Bos taurus TRIM (TRIM5)

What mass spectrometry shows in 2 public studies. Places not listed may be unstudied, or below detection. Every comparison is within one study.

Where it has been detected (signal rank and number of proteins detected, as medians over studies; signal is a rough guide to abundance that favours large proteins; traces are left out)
- myoblasts [no. 1200 of 4800 (1 study)]
- MDBK cells (Bos taurus with Caprine alphaherpesvirus 1) [no. 1600 of 3100 (1 study)]
- MDBK cells [no. 1900 of 3100 (1 study)]